Ythdf3 YTH domain-containing family protein, Rattus norvegicus

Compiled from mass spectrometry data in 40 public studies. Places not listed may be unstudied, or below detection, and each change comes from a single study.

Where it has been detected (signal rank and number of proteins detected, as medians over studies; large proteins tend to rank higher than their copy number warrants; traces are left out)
oligodendrocyte precursor cells [#970 of 3400 (1 study)]
heart primordium [#1500 of 7200 (1 study)]
R28 cells [#1300 of 4200 (1 study)]
primitive heart tube [#1700 of 7100 (1 study)]
INS-1 cells [#1500 of 5000 (1 study)]
cultured neuronal cells [#1700 of 6300 (1 study)]
NR8383 cells [#1800 of 6000 (1 study)]
submandibular gland [#1700 of 4700 (1 study)]
INS-1E cells [#2800 of 10000 (1 study)]
cardiomyocytes [#1800 of 4000 (3 studies, 1600 to 1900)]
prostate [#1900 of 3900 (1 study)]
RCS cells [#1800 of 3400 (1 study)]
right atrium [#2400 of 5700 (1 study)]
right ventricle [#2300 of 5300 (1 study)]
cortical neurons [#2200 of 4700 (1 study)]
cardiac fibroblasts [#1700 of 2800 (1 study)]
left atrium [#2400 of 5600 (1 study)]
heart [#2600 of 6400 (3 studies, 2400 to 2700)]
left ventricle [#2400 of 5400 (1 study)]
kidney [#2700 of 6500 (2 studies, 2400 to 3000)]
astrocytes [#2100 of 3700 (1 study)]
hippocampus [#2900 of 6800 (4 studies, 2400 to 4800)]
frontal cortex [#2700 of 5800 (2 studies, 2700 to 2800)]
kidney tubules [#2900 of 5900 (1 study)]
bone marrow mesenchymal stromal cells [#3300 of 7300 (1 study)]
liver [#2400 of 3600 (4 studies, 2200 to 2400)]
thymus [#2600 of 3800 (1 study)]
glomerulus [#3400 of 6200 (1 study)]
atrial cardiomyocytes [#2900 of 4400 (1 study)]
spinal cord [#3700 of 7100 (1 study)]
neurointermediate lobe of pituitary [#3900 of 7400 (2 studies, 3400 to 4400)]
lung [#4200 of 7600 (2 studies, 3400 to 5000)]
cerebellum molecular layer [#3500 of 5100 (1 study)]

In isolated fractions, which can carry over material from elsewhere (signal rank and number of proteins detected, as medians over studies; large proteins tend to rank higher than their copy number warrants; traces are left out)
INS-1E cells, membranes [#1500 of 9300 (1 study)]
INS-1E cells, cytoplasm [#2000 of 6800 (1 study)]
INS-1E cells, nucleus [#2700 of 9300 (1 study)]

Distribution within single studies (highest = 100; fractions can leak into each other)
fractions of INS-1E cells: membranes 100, cytoplasm 62, whole 43, nucleus 33

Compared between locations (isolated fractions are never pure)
membrane fraction vs total lysate — Rattus norvegicus INS-1E cells — 1.8x higher (n=3)